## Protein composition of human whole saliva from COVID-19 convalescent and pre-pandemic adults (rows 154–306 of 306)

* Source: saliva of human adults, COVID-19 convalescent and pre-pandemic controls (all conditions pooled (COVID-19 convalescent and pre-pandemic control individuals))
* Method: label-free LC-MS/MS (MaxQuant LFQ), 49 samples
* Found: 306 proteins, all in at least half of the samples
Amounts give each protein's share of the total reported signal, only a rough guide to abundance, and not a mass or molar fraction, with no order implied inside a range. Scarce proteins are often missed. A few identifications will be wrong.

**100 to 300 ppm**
Alpha-2-HS-glycoprotein (AHSG); Beta-2-glycoprotein 1 (APOH); Rho GDP-dissociation inhibitor 2 (ARHGDIB); Azurocidin (AZU1); Complement C4-A (C4A); Calmodulin-like protein 5 (CALML5); CD59 glycoprotein (CD59); Cocaine esterase (CES2); Carboxypeptidase E (CPE); Neutrophil elastase (ELANE); Uridylate-specific endoribonuclease (ENDOU); Ezrin (EZR); Protein FAM3D (FAM3D); Peptidyl-prolyl cis-trans isomerase FKBP1A (FKBP1A); Folate receptor alpha (FOLR1); Rab GDP dissociation inhibitor beta (GDI2); Golgi membrane protein 1 (GOLM1); Histone H3.2 (H3C15).
Endoplasmic reticulum chaperone BiP (HSPA5); Heat shock protein beta-1 (HSPB1); Immunoglobulin heavy constant gamma 4 (IGHG4); Immunoglobulin heavy variable 3-49 (IGHV3-49); Immunoglobulin heavy variable 4-28 (IGHV4-28); Immunoglobulin heavy variable 5-51 (IGHV5-51); Immunoglobulin heavy variable 6-1 (IGHV6-1); Immunoglobulin kappa variable 2-24 (IGKV2-24); Immunoglobulin kappa variable 4-1 (IGKV4-1); Immunoglobulin lambda variable 3-25 (IGLV3-25); Immunoglobulin lambda variable 7-46 (IGLV7-46/IGLV7-43); Involucrin (IVL); Kallikrein-13 (KLK13); Keratin, type I cytoskeletal 13 (KRT13); Galectin-3 (LGALS3); Leucine-rich alpha-2-glycoprotein (LRG1); Malate dehydrogenase, mitochondrial (MDH2); Moesin (MSN).
Nucleoside diphosphate kinase B (NME2/NME2P1); Nucleobindin-1 (NUCB1); Peptidoglycan recognition protein 1 (PGLYRP1); Pyruvate kinase PKM (PKM); Prostasin (PRSS8); Sulfhydryl oxidase 1 (QSOX1); Ribonuclease T2 (RNASET2); Secretoglobin family 3A member 1 (SCGB3A1); Serpin B13 (SERPINB13); Serpin B5 (SERPINB5); SH3 domain-binding glutamic acid-rich-like protein 3 (SH3BGRL3); Serine protease inhibitor Kazal-type 5 (SPINK5); Small proline-rich protein 2D (SPRR2D/SPRR2B); Transmembrane protease serine 11D (TMPRSS11D); Ubiquitin-ribosomal protein eL40 fusion protein (UBA52/RPS27A/UBB/…); Vimentin (VIM).

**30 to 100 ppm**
Alpha-actinin-1 (ACTN1); Actin-related protein 2 (ACTR2); Actin-related protein 3 (ACTR3); Aldo-keto reductase family 1 member B10 (AKR1B10); Apolipoprotein A-II (APOA2); Actin-related protein 2/3 complex subunit 2 (ARPC2); Cathelicidin antimicrobial peptide (CAMP); Macrophage-capping protein (CAPG); Calpain-1 catalytic subunit (CAPN1); F-actin-capping protein subunit beta (CAPZB); CD9 antigen (CD9); Cadherin-1 (CDH1).
Liver carboxylesterase 1 (CES1); Complement factor B (CFB); Cofilin-1 (CFL1); Chitinase-3-like protein 2 (CHI3L2); Creatine kinase U-type, mitochondrial (CKMT1A); Calcium-activated chloride channel regulator 4 (CLCA4); Coronin-1A (CORO1A); Cellular retinoic acid-binding protein 2 (CRABP2); Cystatin-A (CSTA); Dipeptidyl peptidase 1 (CTSC); Protein CutA (CUTA); Extracellular matrix protein 1 (ECM1).
Glucose-6-phosphate 1-dehydrogenase (G6PD); Glutaredoxin-1 (GLRX); Glutathione S-transferase omega-1 (GSTO1); Immunoglobulin heavy variable 1-69 (IGHV1-69/IGHV1-69D); Immunoglobulin heavy variable 3-43D (IGHV3-43D/IGHV3-9); Immunoglobulin heavy variable 4-34 (IGHV4-34/IGHV4-59/IGHV4-30-4/…); Immunoglobulin kappa variable 1-33 (IGKV1-33/IGKV1D-33); Immunoglobulin kappa variable 3D-20 (IGKV3D-20); Immunoglobulin lambda variable 1-51 (IGLV1-51); Immunoglobulin lambda variable 3-19 (IGLV3-19); Immunoglobulin lambda variable 3-9 (IGLV3-9); Ras GTPase-activating-like protein IQGAP1 (IQGAP1).
Inter-alpha-trypsin inhibitor heavy chain H4 (ITIH4); Keratin, type I cytoskeletal 10 (KRT10); Keratin, type I cytoskeletal 16 (KRT16); Malate dehydrogenase, cytoplasmic (MDH1); Mesothelin (MSLN); F-box only protein 50 (NCCRP1); NPC intracellular cholesterol transporter 2 (NPC2); Peptidyl-glycine alpha-amidating monooxygenase (PAM); 6-phosphogluconolactonase (PGLS); Plasminogen (PLG); Plastin-3 (PLS3); Purine nucleoside phosphorylase (PNP).
Peroxiredoxin-5, mitochondrial (PRDX5); Proline-rich protein 27 (PRR27); Glycogen phosphorylase, liver form (PYGL); Protein S100-A4 (S100A4); Antithrombin-III (SERPINC1); Superoxide dismutase [Cu-Zn] (SOD1); Cornifin-B (SPRR1B); Vinculin (VCL); 14-3-3 protein beta/alpha (YWHAB); 14-3-3 protein epsilon (YWHAE); 14-3-3 protein gamma (YWHAG).

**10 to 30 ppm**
Costars family protein ABRACL (ABRACL); Angiotensinogen (AGT); Apolipoprotein B-100 (APOB); Rho GDP-dissociation inhibitor 1 (ARHGDIA); Actin-related protein 2/3 complex subunit 4 (ARPC4); Complement C5 (C5); Calumenin (CALU); Collagen alpha-1(VI) chain (COL6A1); Enolase-phosphatase E1 (ENOPH1); Mitochondrial fission 1 protein (FIS1); Filaggrin (FLG).
Polypeptide N-acetylgalactosaminyltransferase 6 (GALNT6); Lactoylglutathione lyase (GLO1); Aspartate aminotransferase, cytoplasmic (GOT1); Glutathione peroxidase 3 (GPX3); Keratin, type I cytoskeletal 14 (KRT14); Keratin, type II cytoskeletal 2 epidermal (KRT2); Keratin, type II cytoskeletal 6C (KRT6C); L-lactate dehydrogenase B chain (LDHB); NADP-dependent malic enzyme (ME1); Neutrophil collagenase (MMP8); Myosin light polypeptide 6 (MYL6).
Alpha-N-acetylglucosaminidase (NAGLU); Puromycin-sensitive aminopeptidase (NPEPPS); Nuclear transport factor 2 (NUTF2); Phosphatidylethanolamine-binding protein 4 (PEBP4); Xaa-Pro dipeptidase (PEPD); Phosphopentomutase (PGM2); Proteasome activator complex subunit 1 (PSME1); Polypyrimidine tract-binding protein 1 (PTBP1); Apoptosis-associated speck-like protein containing a CARD (PYCARD); Protein S100-A12 (S100A12); Protein S100-A2 (S100A2).
45 kDa calcium-binding protein (SDF4); Adapter SH3BGRL (SH3BGRL); Talin-1 (TLN1); Tripeptidyl-peptidase 1 (TPP1); Ubiquitin-like modifier-activating enzyme 1 (UBA1).

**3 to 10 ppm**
Dipeptidyl peptidase 2 (DPP7); Nicotinate phosphoribosyltransferase (NAPRT); Programmed cell death 6-interacting protein (PDCD6IP); Phosphoglucomutase-1 (PGM1).